# Segregation and condensation protein A (scpA), Bordetella pertussis [Q7VSV0]

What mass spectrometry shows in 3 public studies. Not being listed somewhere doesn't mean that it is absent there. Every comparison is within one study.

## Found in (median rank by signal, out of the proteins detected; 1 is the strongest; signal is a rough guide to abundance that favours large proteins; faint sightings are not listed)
* cultured cells [no. 770 of 1900 (2 studies, 620 to 920)]

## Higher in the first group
* Bordetella pertussis Tohama I cultured in Steiner-Scholte medium; hfq deletion vs wild type, both in iron-depleted medium: quantified only in hfq mutant iron-depleted (n=4)
* Bordetella pertussis Tohama I cultured in Steiner-Scholte medium; iron-depleted vs iron-replete medium, hfq mutant: quantified only in hfq mutant iron-depleted (n=4)
* Bordetella pertussis Tohama I cells grown in Stainer-Scholte medium; 50 mM MgSO4 modulating conditions vs non-modulating conditions, in wild type: 2.1× (n=5)

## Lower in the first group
* Bordetella pertussis Tohama I bacterial cells grown in Stainer-Scholte medium; JN1 rplN 5'-UTR mutant vs wild type: 1.7× (n=3)
* Bordetella pertussis Tohama I cells grown in Stainer-Scholte medium; RisR (BP3222) deletion vs wild type, both under virulent non-modulating conditions: 1.7× (n=5)